**Arabidopsis thaliana SEI1, Seipin-1**

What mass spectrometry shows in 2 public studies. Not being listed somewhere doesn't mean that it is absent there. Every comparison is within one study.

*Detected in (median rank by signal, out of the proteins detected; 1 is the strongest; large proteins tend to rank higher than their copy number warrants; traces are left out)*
seed | no. 3800 of 7800 (1 study)

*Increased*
Cvi-0 vs Col-0, imbibed seeds, monosomal fraction, in seeds of Arabidopsis thaliana accession Cvi-0 vs seeds of Arabidopsis thaliana accession Col-0: 2.8-fold (n=3)
Cvi-0 vs Col-0, imbibed seeds, polysomal fraction, in seeds of Arabidopsis thaliana accession Cvi-0 vs seeds of Arabidopsis thaliana accession Col-0: 2.4-fold (n=3)